== 1-Methyl-beta-carboline-3-carboxylic acid ==

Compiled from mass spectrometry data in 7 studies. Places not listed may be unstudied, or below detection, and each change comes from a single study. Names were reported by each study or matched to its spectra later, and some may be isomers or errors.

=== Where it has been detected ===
feces (Homo sapiens) | 2 studies
colon contents (Mus musculus) | 2 studies
urine (Homo sapiens) | 1 study
cecum (Mus musculus with Escherichia coli) | 1 study
cecum (Mus musculus) | 1 study
stomach contents (Mus musculus) | 1 study
cecal contents (Mus musculus) | 1 study
rumen fluid (Ovis aries) | 1 study

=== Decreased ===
amoxicillin vs vehicle — luminal contents of the colon of C57BL/6 mice — 3.8-fold (n=5)